N-terminal acetyltransferase A complex subunit nat1 (nat1) in Schizosaccharomyces pombe

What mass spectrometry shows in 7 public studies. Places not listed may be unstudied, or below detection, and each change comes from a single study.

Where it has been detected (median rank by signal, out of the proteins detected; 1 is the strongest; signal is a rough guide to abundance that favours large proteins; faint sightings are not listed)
cultured cells; no. 520 of 2400 (4 studies, 300 to 1100)

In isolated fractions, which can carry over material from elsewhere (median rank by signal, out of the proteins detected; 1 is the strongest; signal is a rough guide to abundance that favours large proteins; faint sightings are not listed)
cultured cells, culture medium; no. 350 of 2800 (1 study)

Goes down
phosphate-free medium for 8 h vs before starvation, in Schizosaccharomyces pombe whole-cell lysates: 1.4-fold
phosphate-free medium for 12 h vs before starvation, in Schizosaccharomyces pombe whole-cell lysates: 1.6-fold
phosphate-free medium for 24 h vs before starvation, in Schizosaccharomyces pombe whole-cell lysates: 1.9-fold

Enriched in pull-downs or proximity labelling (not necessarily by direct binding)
Epe1-GFP pull-down vs untagged control, in anti-GFP pull-downs from Schizosaccharomyces pombe cells: 2.1-fold (n=3)